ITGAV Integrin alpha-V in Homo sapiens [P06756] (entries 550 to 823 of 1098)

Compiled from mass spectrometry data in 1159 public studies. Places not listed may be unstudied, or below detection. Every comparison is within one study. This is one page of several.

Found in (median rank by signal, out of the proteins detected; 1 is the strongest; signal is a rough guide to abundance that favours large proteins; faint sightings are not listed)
- Merkel cell carcinoma xenograft tumor (Homo sapiens with Mus musculus) | rank 3400 of 11000 (1 study)
- CaOV3 cells | rank 2300 of 5000 (1 study)
- colon goblet cells | rank 2700 of 6800 (1 study)
- hepatocytes | rank 2400 of 5200 (1 study)
- Ewing sarcoma xenograft tumors (Homo sapiens with Mus musculus) | rank 2500 of 5600 (1 study)
- SQ20B cells | rank 1900 of 3200 (1 study)
- colorectal cancer organoids | rank 2600 of 6300 (2 studies, 1900 to 3400)
- adrenal gland | rank 2600 of 6300 (3 studies, 2400 to 3700)
- SK-MEL-239 cells | rank 2300 of 4700 (1 study)
- medulla oblongata | rank 1800 of 2900 (1 study)
- H1975 cells | rank 1800 of 3000 (1 study)
- skull bone marrow | rank 2200 of 4300 (1 study)
- LM3 cells | rank 2400 of 5300 (1 study)
- H460 cells | rank 1800 of 3000 (1 study)
- H1792 cells | rank 1800 of 2900 (1 study)
- dentate gyrus | rank 2400 of 4900 (1 study)
- KCNR cells | rank 3200 of 8700 (1 study)
- AGS cells | rank 2700 of 6400 (2 studies, 2300 to 3200)
- OVSAHO cells | rank 2400 of 5000 (1 study)
- primary hepatocytes | rank 2400 of 4900 (3 studies, 1000 to 2600)
- SK-MEL-147 cells | rank 3100 of 8000 (1 study)
- iPSC-derived midbrain dopaminergic neurons | rank 2900 of 6800 (2 studies, 1900 to 3800)
- occipital cortex | rank 2200 of 3800 (1 study)
- endometrium | rank 2200 of 4000 (1 study)
- rectal cancer | rank 2200 of 4000 (1 study)
- BLM cells | rank 3100 of 7700 (1 study)
- NCI-H660 cells | rank 3400 of 9500 (1 study)
- HepAD38 cells | rank 2300 of 4400 (1 study)
- exocrine pancreas | rank 2700 of 5800 (2 studies, 2000 to 3400)
- frontal cortex | rank 2200 of 3900 (4 studies, 1100 to 3600)
- MAST109 cells | rank 3300 of 8700 (1 study)
- CHME3 cells | rank 2200 of 3800 (1 study)
- A375R cells | rank 2700 of 5600 (1 study)
- right ventricle myocardium | rank 1800 of 2600 (1 study)
- HAP1 cells | rank 3000 of 7100 (10 studies, middle half 2400 to 3700)
- telencephalic organoids | rank 2800 of 5900 (1 study)
- OMM2.3 cells | rank 2100 of 3300 (1 study)
- spleen | rank 2100 of 3200 (1 study)
- frontal lobe | rank 2000 of 3000 (1 study)
- iPSC-derived neurons | rank 3000 of 6800 (4 studies, 2400 to 3900)
- QBI-293 cells | rank 3000 of 7000 (1 study)
- MIA PaCa-2 cells | rank 2900 of 6100 (7 studies, 1200 to 3700)
- skin mast cells | rank 2000 of 2900 (1 study)
- pancreatic cancer cells | rank 2900 of 6300 (3 studies, 380 to 2900)
- SW480 and SW620 cells | rank 2300 of 3700 (1 study)
- LNCaP cells | rank 3000 of 6300 (5 studies, 730 to 3100)
- KM12SM cells | rank 3100 of 6700 (1 study)
- jejunal mucosa | rank 3000 of 6400 (1 study)
- Flp-In T-REx 293 cells | rank 3500 of 8300 (1 study)
- Purkinje cells | rank 2200 of 3400 (1 study)
- induced neurons | rank 3300 of 7600 (3 studies, 2000 to 3700)
- SiHa cells (Homo sapiens with Human papillomavirus type 16) | rank 2400 of 3900 (1 study)
- stem cell-derived islets | rank 2700 of 4700 (1 study)
- iPSC-derived midbrain progenitor cells | rank 3200 of 6700 (1 study)
- neural progenitor cells | rank 3000 of 5700 (5 studies, 440 to 3900)
- HEK293 cells | rank 3300 of 7100 (24 studies, middle half 2500 to 4100)
- BxPC-3 cells | rank 2300 of 3300 (1 study)
- colorectal adenoma | rank 2900 of 5200 (2 studies, 2800 to 2900)
- C3A cells | rank 2300 of 3400 (1 study)
- peripheral blood mononuclear cells | rank 3100 of 6300 (1 study)
- skeletal muscle | rank 2800 of 4900 (2 studies, 2300 to 3300)
- Burkitt lymphoma tumor | rank 2800 of 4900 (1 study)
- KM12C cells | rank 3300 of 6800 (1 study)
- NCI-H929 cells | rank 3800 of 8500 (1 study)
- pheochromocytoma cells | rank 2400 of 3600 (1 study)
- SH-SY5Y cells | rank 3600 of 7500 (11 studies, middle half 2800 to 3700)
- JJN-3 cells | rank 3800 of 8400 (1 study)
- NT2-D1 cells | rank 2900 of 4800 (1 study)
- MNT-1 cells | rank 3200 of 5800 (2 studies, 1900 to 4500)
- pluripotent stem cells | rank 3100 of 5600 (1 study)
- vertebra | rank 3200 of 5700 (1 study)
- KM12 cells | rank 3200 of 5500 (2 studies, 1800 to 4600)
- BT-474 cells | rank 3300 of 5800 (4 studies, 1600 to 4100)
- jejunal enteroids | rank 3600 of 6700 (1 study)
- RKO cells | rank 3700 of 7000 (5 studies, 2000 to 5200)
- H9 embryonic stem cells | rank 3000 of 4600 (1 study)
- Ewing sarcoma cells | rank 3800 of 7300 (1 study)
- colon cancer cells | rank 3500 of 6100 (1 study)
- stem cell-derived cerebral organoids | rank 3300 of 5600 (1 study)
- iPSC-derived cardiomyocyte differentiation culture | rank 3000 of 4400 (1 study)
- SK-N-BE(2)-C cells | rank 3100 of 4700 (1 study)
- BE(2)-C cells | rank 3900 of 7400 (1 study)
- kidney tubules | rank 3200 of 5000 (1 study)
- K562 cells | rank 3900 of 7500 (9 studies, middle half 3500 to 4600)
- jejunal enterocytes | rank 3600 of 6200 (1 study)
- Jurkat cells | rank 3900 of 7200 (4 studies, 3700 to 4900)
- KBM-7 cells | rank 4100 of 7500 (1 study)
- MFM223 and MDA-MB-231 cells | rank 3900 of 6900 (1 study)
- 2-cell embryo | rank 3700 of 6100 (1 study)
- HEK293 Flp-In cells | rank 4300 of 8400 (1 study)
- HEK293T cells | rank 4000 of 7300 (14 studies, middle half 3300 to 4700)
- T-REx-293 cells | rank 4000 of 7100 (2 studies, 3200 to 4800)
- brain organoids (Homo sapiens with Oropouche virus) | rank 3500 of 5200 (1 study)
- pelvis | rank 3500 of 5400 (1 study)
- KG-1a cells | rank 3800 of 6000 (1 study)
- pelvis bone marrow | rank 3700 of 5500 (1 study)
- vertebra bone marrow | rank 3600 of 5400 (1 study)
- HEL cells | rank 3700 of 5500 (1 study)
- LS174T cells | rank 3900 of 6000 (1 study)
- NALM-6 cells | rank 4800 of 8100 (1 study)
- SEM cells | rank 4900 of 8100 (1 study)
- SW620 cells | rank 4500 of 6800 (3 studies, 3200 to 4600)
- Flp-In 293 cells | rank 4800 of 7700 (1 study)
- MM.1S cells | rank 5300 of 8300 (1 study)

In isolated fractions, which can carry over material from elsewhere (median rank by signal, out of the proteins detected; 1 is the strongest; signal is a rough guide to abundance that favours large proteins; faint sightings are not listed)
- retinal pigment epithelium, mitochondria-enriched fraction | rank 6 of 4100 (1 study)
- pancreatic stellate cells, cell surface | rank 4 of 1800 (1 study)
- HFFF-TERT fibroblasts, cell surface | rank 8 of 1900 (2 studies, 8 to 9)
- HF-TERT fibroblasts, cell surface (Homo sapiens with human cytomegalovirus) | rank 9 of 1700 (1 study)
- N/TERT keratinocytes, cell surface | rank 12 of 2800 (1 study)
- iPSC-derived astrocytes, extracellular vesicles (Homo sapiens with JC polyomavirus) | rank 18 of 3600 (1 study)
- iPSC-derived astrocytes, extracellular vesicles | rank 19 of 3600 (1 study)
- HaCaT cells, cell surface | rank 11 of 1100 (1 study)
- metastatic melanoma tissue, extracellular vesicles | rank 30 of 6000 (1 study)
- PANC-1 cells, cell surface | rank 15 of 1400 (1 study)
- pancreatic cancer cell lines, cell surface | rank 24 of 3600 (1 study)
- MIA PaCa-2 cells, cell surface | rank 16 of 1300 (1 study)
- kidney organoids, cell surface | rank 10 of 350 (1 study)
- pancreatic cancer cell lines, culture medium | rank 32 of 1800 (1 study)
- lung adenocarcinoma cell lines, membranes | rank 40 of 2200 (1 study)
- carotid atherosclerotic plaque, extracellular vesicles | rank 38 of 980 (2 studies)
- PANC-1 cells, extracellular vesicles | rank 63 of 2500 (1 study)
- placental mesenchymal stromal cells, extracellular vesicles | rank 40 of 880 (1 study)
- glioma cells, extracellular vesicles | rank 45 of 980 (1 study)
- UM-UC-3 cells, extracellular matrix | rank 37 of 650 (1 study)
- aortic valve, extracellular vesicles | rank 45 of 900 (1 study)
- pancreatic cancer cell lines, nucleus | rank 81 of 2800 (1 study)
- trophectoderm stem cells, cell surface | rank 49 of 1000 (1 study)
- COLO 205 cells, extracellular vesicles | rank 73 of 2100 (1 study)
- trophectoderm stem cells, extracellular vesicles | rank 76 of 2300 (1 study)
- podocytes, integrin adhesion complexes | rank 27 of 280 (1 study)
- glomerulus, cellular fraction | rank 79 of 2300 (1 study)
- HUVEC, extracellular matrix deposit | rank 70 of 1700 (1 study)
- ARPE-19 cells, early endosomes | rank 90 of 2600 (1 study)
- fibroblasts, organelles | rank 150 of 6700 (1 study)
- OVCAR-8 cells, cell surface | rank 66 of 1300 (1 study)
- fibroblasts, organelles (Homo sapiens with Murine respirovirus) | rank 150 of 6700 (1 study)
- dermal fibroblasts, microfibrils | rank 34 of 270 (1 study)
- LAPC-4 cells, extracellular vesicles | rank 160 of 5600 (1 study)
- H1299 cells, extracellular vesicles | rank 59 of 640 (1 study)
- T128 cells, cell surface | rank 120 of 2800 (1 study)
- J82 cells, extracellular matrix | rank 50 of 430 (1 study)
- HepG2 cells, mitochondria | rank 100 of 1700 (1 study)
- SEM cells, cell surface | rank 120 of 2400 (1 study)
- vascular smooth muscle cells, extracellular vesicles | rank 120 of 2300 (2 studies, 93 to 150)
- HIPEC cells, extracellular vesicles | rank 120 of 2200 (1 study)
- T24 cells, extracellular matrix | rank 76 of 880 (1 study)
- glioblastoma cells, mitochondria-associated membranes | rank 240 of 7500 (1 study)
- skin, amyloid fibril extract | rank 120 of 1900 (1 study)
- 16HBE14o- cells, extracellular vesicles | rank 100 of 1200 (1 study)
- SH-SY5Y cells, cell surface | rank 150 of 2300 (1 study)
- fibroblasts, mitochondria | rank 150 of 2300 (1 study)
- A549 cells, early endosomes (Homo sapiens with Influenza A virus) | rank 270 of 7400 (1 study)
- CD14+ monocytes, cell surface | rank 72 of 500 (1 study)
- HIPEC cells, extracellular vesicles (Homo sapiens with Human betaherpesvirus 5) | rank 160 of 2300 (1 study)
- engineered vascular tissue, soluble extract | rank 310 of 8100 (1 study)
- appendix, lysosome-enriched fraction | rank 160 of 2100 (1 study)
- SW480 cells, extracellular vesicles | rank 150 of 1600 (2 studies, 140 to 150)
- A549 cells, late endosomes (Homo sapiens with Influenza A virus) | rank 320 of 7200 (1 study)
- Huh7 cells, cytoplasm | rank 290 of 5700 (1 study)
- MRC-5 cells, extracellular vesicles | rank 120 of 860 (2 studies, 63 to 170)
- 786-O cells, extracellular vesicles | rank 100 of 690 (1 study)
- ARPE-19 cells, late endosomes | rank 200 of 2400 (1 study)
- retina, RIPA buffer extract | rank 270 of 4600 (1 study)
- Ewing sarcoma xenograft tumors, plasma membrane (Homo sapiens with Mus musculus) | rank 180 of 1800 (1 study)
- AGS cells, extracellular vesicles (Homo sapiens with Helicobacter pylori) | rank 170 of 1600 (1 study)
- plasma cells, cell surface | rank 250 of 3500 (1 study)
- fibroblasts, nucleus (Homo sapiens with Murine respirovirus) | rank 350 of 6600 (1 study)
- MRC-5 cells, membranes | rank 230 of 2800 (1 study)
- NLF cells, plasma membrane | rank 290 of 4300 (1 study)
- THP-1 cells, cell surface | rank 100 of 540 (1 study)
- YTS-1 cells, extracellular vesicles | rank 91 of 410 (1 study)
- fibroblasts, nucleus | rank 360 of 6600 (1 study)
- HT-29 cells, extracellular vesicles | rank 220 of 2300 (1 study)
- brain microvascular endothelial cells, extracellular vesicles | rank 180 of 1500 (1 study)
- AGS cells, extracellular vesicles | rank 170 of 1400 (1 study)
- kidney tubulointerstitium, cellular fraction | rank 200 of 2000 (1 study)
- SK-N-AS cells, plasma membrane | rank 300 of 4400 (1 study)
- brain microvascular endothelial cells, extracellular vesicles (Homo sapiens with Escherichia coli) | rank 160 of 1200 (1 study)
- cardiac progenitor cells, extracellular vesicles | rank 150 of 960 (2 studies, 93 to 210)
- MCF7 cells, extracellular vesicles | rank 150 of 940 (3 studies, 35 to 490)
- ARH-77 cells, cell surface | rank 250 of 2500 (1 study)
- MDA-MB-231 cells, cell surface | rank 88 of 310 (2 studies, 50 to 130)
- MDA-MB-231 cells, extracellular vesicles | rank 170 of 1200 (8 studies, middle half 130 to 190)
- ARPE-19 cells, extracellular vesicles | rank 210 of 1700 (1 study)
- RPE-1 cells, cell-derived extracellular matrix | rank 180 of 1200 (1 study)
- EBV B lymphoblastoid cells, cell surface | rank 280 of 2700 (1 study)
- U2OS cells, mitochondria | rank 250 of 2100 (1 study)
- PC-3 cells, extracellular vesicles | rank 270 of 2300 (2 studies, 120 to 410)
- vascular smooth muscle cells, extracellular matrix | rank 120 of 480 (1 study)
- lung, extracellular vesicles | rank 240 of 1800 (1 study)
- PNT2 cells, membranes | rank 320 of 3000 (1 study)
- brain, extracellular vesicles | rank 290 of 2400 (2 studies, 170 to 400)
- myoblasts, membranes | rank 330 of 3000 (1 study)
- monocytes, cell surface | rank 140 of 500 (1 study)
- adipocytes, extracellular vesicles | rank 190 of 920 (1 study)
- keratinocytes, culture medium | rank 210 of 1200 (1 study)
- virions (Human betaherpesvirus 5 with Homo sapiens) | rank 330 of 2800 (1 study)
- white matter, extracellular vesicles | rank 380 of 3500 (1 study)
- virions (Zaire ebolavirus with Homo sapiens) | rank 370 of 3300 (1 study)
- amniotic fluid, extracellular vesicles | rank 370 of 3400 (3 studies, 230 to 480)
- cerebral cortex, synaptoneurosomes | rank 480 of 5400 (1 study)
- NCI-H358 cells in decellularized lung scaffold, extracellular matrix extract (Homo sapiens with Rattus norvegicus) | rank 360 of 3000 (1 study)
- RPMI 8226 cells, cell surface | rank 360 of 2900 (2 studies, 320 to 390)
- spinal cord, synaptoneurosomes | rank 500 of 5500 (1 study)
- PANC-1 cells, culture medium | rank 270 of 1600 (1 study)
- aorta, anion exchange early peak | rank 240 of 1200 (1 study)
- retina, lysis buffer extract | rank 460 of 4400 (1 study)
- endothelial cells, extracellular vesicles | rank 230 of 1100 (1 study)
- Expi293F cells, extracellular vesicles | rank 370 of 2900 (1 study)
- BxPC-3 cells, extracellular vesicles (Homo sapiens with Rattus norvegicus) | rank 220 of 960 (1 study)
- HEK293T cells, extracellular vesicles | rank 340 of 2300 (4 studies, 150 to 440)
- monocyte-derived macrophages, cell surface | rank 220 of 890 (1 study)
- IMR-90 cells, lysosomes | rank 270 of 1300 (1 study)
- HCT116 cells, extracellular vesicles | rank 330 of 1800 (1 study)
- breast adipose tissue, extracellular vesicles | rank 370 of 2300 (1 study)
- myeloma cell lines, cell surface | rank 230 of 850 (1 study)
- aorta, anion exchange late peak | rank 280 of 1200 (1 study)
- NBL-S cells, plasma membrane | rank 570 of 4800 (1 study)
- MCF10A cells, extracellular vesicles | rank 330 of 1500 (2 studies, 110 to 540)
- HCT116 cells, membranes | rank 460 of 3100 (2 studies, 310 to 610)
- SK-N-BE(2)-C cells, plasma membrane | rank 590 of 4900 (1 study)
- SHEP21N cells, membranes | rank 520 of 3200 (1 study)
- Caco-2 cells, membranes | rank 470 of 2600 (1 study)
- neuroblastoma xenograft, plasma membrane | rank 600 of 4400 (1 study)
- ascites, extracellular vesicles | rank 500 of 2900 (1 study)
- MDA-MB-468 cells, culture medium | rank 460 of 2400 (1 study)
- foreskin fibroblasts, cytoplasm | rank 710 of 5900 (1 study)
- Jurkat cells, extracellular vesicles | rank 560 of 3600 (1 study)
- angular gyrus, sarkosyl-insoluble fraction | rank 810 of 7500 (1 study)
- hippocampus, RIPA buffer extract | rank 600 of 4200 (1 study)
- SH-SY5Y cells, plasma membrane | rank 650 of 4600 (1 study)
- NCI-H358 tumoroids, extracellular matrix extract | rank 480 of 2500 (1 study)
- aorta, whole extract | rank 340 of 1200 (1 study)
- SH-SY5Y cells, mitochondria | rank 540 of 3000 (1 study)
- RL95-2 cells, extracellular vesicles | rank 380 of 1400 (1 study)
- aorta, heparin cation exchange peak | rank 440 of 1900 (1 study)
- HEK293T cells, REEP5-positive ER membrane vesicles | rank 610 of 3700 (1 study)
- fibroblasts, culture medium | rank 370 of 1300 (1 study)
- urine, extracellular vesicles | rank 360 of 1200 (2 studies, 270 to 440)
- adipocytes, mitochondria | rank 460 of 2000 (1 study)
- engineered vascular tissue, ECM-enriched extract (guanidine) | rank 920 of 7800 (1 study)
- SK-BR-3 cells, membranes | rank 520 of 2500 (1 study)
- angular gyrus, Sarkosyl-soluble fraction | rank 700 of 4000 (1 study)
- Caco-2 cells, extracellular vesicles | rank 450 of 1700 (1 study)
- RS4;11 cells, cell surface | rank 550 of 2400 (1 study)
- rhabdomyosarcoma cells, membranes | rank 760 of 4500 (1 study)
- 16HBE14o- cells, microvesicles (Homo sapiens with Mycobacteroides abscessus) | rank 780 of 4500 (1 study)
- BxPC-3 cells, extracellular vesicles | rank 750 of 3600 (2 studies, 180 to 1300)
- iPSC-derived motor neurons, synaptosomes | rank 720 of 3300 (1 study)
- bronchial epithelial cells, mucus | rank 790 of 4000 (1 study)
- DOK cells, migrasomes | rank 600 of 2300 (1 study)
- cerebral cortex, microvessels | rank 990 of 6100 (1 study)
- MM.1S cells, cell surface | rank 710 of 2900 (1 study)
- umbilical vein endothelial cells, mitochondria | rank 720 of 2900 (1 study)
- trophectoderm stem cells, nanovesicles | rank 610 of 2100 (1 study)
- nasal epithelial cells, mucus | rank 850 of 4000 (1 study)
- HEK293 cells, mitochondria | rank 1000 of 5300 (2 studies, 970 to 1100)
- 16HBE14o- cells, microvesicles | rank 880 of 3800 (1 study)
- U2OS cells, mitochondrial membranes | rank 980 of 3600 (1 study)
- kidney organoids, cellular fraction | rank 1100 of 4100 (1 study)
- NB-EBC1 cells, plasma membrane | rank 1200 of 5000 (1 study)
- IMR-90 cells, soluble fraction | rank 1400 of 7100 (1 study)
- HCT116 cells, nucleus | rank 1300 of 4700 (1 study)
- LS1034 cells, culture medium | rank 1600 of 5700 (1 study)

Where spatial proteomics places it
- plasma membrane | Flp-In 293 cells, MRC-5 cells, fibroblasts, HFFF2 cells, U2OS cells, liver, HEK293 cells, SGBS adipocytes, SGBS preadipocytes, THP-1 cells, CFBE41o- cells, A549 cells

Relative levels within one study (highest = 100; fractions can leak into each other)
- endometrium cancer cell lines 100, central nervous system cancer cell lines 97, kidney cancer cell lines 93, biliary tract cancer cell lines 75, down to haematopoietic and lymphoid cancer cell lines 10
- HCC70 cells 100, HCC1569 cells 78, HCC1937 cells 76, BT-549 cells 76, down to LCC2 cells 41
- HCC1143 cells 100, BT-20 cells 94, HCC38 cells 66, CAL-51 cells 65, down to MCF7 cells 36
- neural progenitor cells 100, induced pluripotent stem cells 37, cortical neurons 22
- hepatic stellate cells 100, liver sinusoidal endothelial cells 23, Kupffer cells 12, hepatocytes 2
- foreskin fibroblasts 100, embryoid bodies 48, induced pluripotent stem cells 31
- HT-29 cells 100, induced pluripotent stem cells 73, RKO cells 36
- embryoid bodies 100, foreskin fibroblasts 94, embryonic stem cells 52
- foreskin fibroblasts 100, embryoid bodies 69, embryonic stem cells 54